gltX2 (GlutamylGlutaminyl-tRNA synthetase), Helicobacter pylori

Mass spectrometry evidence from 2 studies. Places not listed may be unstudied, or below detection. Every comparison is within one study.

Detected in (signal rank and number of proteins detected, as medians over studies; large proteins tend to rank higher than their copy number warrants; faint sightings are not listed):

- cultured cells [rank 520 of 1100 (2 studies, 410 to 620)]

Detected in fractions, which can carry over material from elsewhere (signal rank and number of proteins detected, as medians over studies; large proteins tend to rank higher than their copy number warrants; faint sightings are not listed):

- cultured cells, shaving supernatant [rank 220 of 800 (1 study)]

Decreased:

- trypsin shaving vs no trypsin, 10 min, unfixed cells, in shaving supernatant of live Helicobacter pylori strain J99 cells: 1.9x (n=4)
- trypsin shaving vs no trypsin, 20 min, unfixed cells, in shaving supernatant of live Helicobacter pylori strain J99 cells: 2x (n=4)
- trypsin shaving vs no trypsin, 30 min, unfixed cells, in shaving supernatant of live Helicobacter pylori strain J99 cells: 1.8x (n=4)